**Small ribosomal subunit protein cS22 (GLYMA_15G271200), Glycine max [A0A0R4J5H0]**

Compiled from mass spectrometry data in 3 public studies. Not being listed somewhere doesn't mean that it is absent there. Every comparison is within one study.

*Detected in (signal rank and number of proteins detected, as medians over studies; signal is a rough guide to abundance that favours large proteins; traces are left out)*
- leaf (Glycine max with Tetranychus urticae) | rank 410 of 840 (1 study)
- leaf | rank 730 of 1300 (2 studies, 520 to 930)
- root | rank 3400 of 5500 (1 study)

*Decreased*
- first trifoliate leaves of soybean (Williams 82) seedlings grown hydroponically; low phosphate vs high phosphate: 1.7x (n=3)